Prefoldin subunit 1 (PFDN1), Sus scrofa [A0A287BED1]

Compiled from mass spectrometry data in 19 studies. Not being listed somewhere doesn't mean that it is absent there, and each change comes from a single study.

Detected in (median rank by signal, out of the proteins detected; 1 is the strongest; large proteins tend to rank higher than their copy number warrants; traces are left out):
- fermented sausage (Sus scrofa with Lactococcus lactis)	no. 340 of 1900 (1 study)
- skeletal muscle	no. 260 of 780 (1 study)
- skeletal muscle	no. 570 of 3000 (1 study)
- pancreatic ductal organoids	no. 1100 of 8300 (1 study)
- longissimus dorsi muscle	no. 1100 of 5100 (1 study)
- pancreas	no. 1600 of 6500 (2 studies)
- duodenum	no. 1200 of 3500 (1 study)
- proximal colon	no. 1200 of 3500 (1 study)
- sperm	no. 900 of 1800 (1 study)
- liver	no. 1600 of 5600 (1 study)
- lung	no. 1200 of 2800 (2 studies, 640 to 1700)
- jejunum	no. 1500 of 3500 (1 study)
- cecum	no. 1500 of 3500 (1 study)
- stomach pylorus	no. 1400 of 3000 (1 study)
- heart left ventricle	no. 1600 of 3500 (1 study)
- lung	no. 1400 of 2400 (1 study)
- airway leukocytes	no. 1400 of 2400 (1 study)
- peripheral blood mononuclear cells	no. 1600 of 2800 (1 study)
- cerebral cortex	no. 2100 of 4600 (1 study)
- lung lower lobe	no. 2000 of 3200 (1 study)
- lung upper lobe	no. 1900 of 2900 (1 study)
- anterior pituitary cells	no. 2800 of 6400 (1 study)
- caudate nucleus	no. 2500 of 5100 (1 study)
- endometrium	no. 2800 of 5100 (1 study)